# Cortical membrane proteome of female APP transgenic versus wild-type mice, both given vehicle

Female mice of an amyloid precursor protein (APP) transgenic Alzheimer's disease model and their wild-type B6C3F1/J counterparts were aged to 9 months and given vehicle for 8 weeks. Cortical crude membranes were solubilized, reconstituted in His-tagged peptidiscs, purified on nickel beads and analysed by label-free data-independent acquisition mass spectrometry. APP transgenic mice overexpress APP, which leads to amyloid-beta production and plaque-associated pathology in the cortex.

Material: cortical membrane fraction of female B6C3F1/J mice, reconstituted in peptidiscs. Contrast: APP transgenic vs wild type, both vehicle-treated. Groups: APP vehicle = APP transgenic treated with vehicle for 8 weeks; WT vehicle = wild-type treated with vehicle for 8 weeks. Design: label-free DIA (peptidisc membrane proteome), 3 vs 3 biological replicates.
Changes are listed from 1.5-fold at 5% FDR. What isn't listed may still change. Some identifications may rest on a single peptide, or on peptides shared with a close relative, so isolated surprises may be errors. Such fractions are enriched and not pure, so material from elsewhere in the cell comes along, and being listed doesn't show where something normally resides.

Of 2001 proteins compared, 13 were higher and 16 lower in “APP vehicle” than in “WT vehicle”.

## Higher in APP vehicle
- Htra1, Serine protease HTRA1 | 3.4×
- App, Amyloid-beta precursor protein | 3.2×
- Clcn6, H(+)/Cl(-) exchange transporter 6 | 2.2×
- Rell2, RELT-like protein 2 | 2.1×
- Edil3, EGF-like repeat and discoidin I-like domain-containing protein 3 | 2.1×
- Serinc1, Serine incorporator 1 | 2×
- Atg9a, Autophagy-related protein 9A | 2×
- Pld3, 5'-3' exonuclease PLD3 | 1.9×
- S100b, Protein S100-B | 1.8×
- Arl8b, ADP-ribosylation factor-like protein 8B | 1.7×
- Clu, Clusterin | 1.7×
- Mgst3, Glutathione S-transferase 3, mitochondrial | 1.6×
- Uqcrb, Cytochrome b-c1 complex subunit 7 | 1.6×

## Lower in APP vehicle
- Bcan, Brevican core protein | 2.5×
- Necab2, N-terminal EF-hand calcium-binding protein 2 | 2.1×
- Rps13, Small ribosomal subunit protein uS15 | 2.1×
- Dpysl3, Dihydropyrimidinase-related protein 3 | 2×
- Spast, Spastin | 1.9×
- Rps6, Small ribosomal subunit protein eS6 | 1.9×
- Atp6ap1, V-type proton ATPase subunit S1 | 1.8×
- Alcam, Activated leukocyte cell adhesion molecule | 1.8×
- P2ry6, P2Y purinoceptor 6 | 1.8×
- H2bc1, Histone H2B type 1-A | 1.7×
- Cadm1, Cell adhesion molecule 1 | 1.7×
- Dgke, Diacylglycerol kinase epsilon | 1.7×
- Stam2, Signal transducing adapter molecule 2 | 1.6×
- Atp6v1f, V-type proton ATPase subunit F | 1.6×
- Cfl1, Cofilin-1 | 1.5×
- Dpysl2, Dihydropyrimidinase-related protein 2 | 1.5×

App itself is higher in the transgenic cortex, consistent with transgene overexpression. Several other raised proteins are known to accumulate around amyloid plaques or in reactive glia, including the protease Htra1, clusterin (Clu), S100b and Pld3, a lysosomal exonuclease genetically linked to Alzheimer's disease. Lower proteins include the perineuronal-net proteoglycan brevican (Bcan), the synaptic adhesion molecule Cadm1 and the collapsin response mediators Dpysl2 and Dpysl3.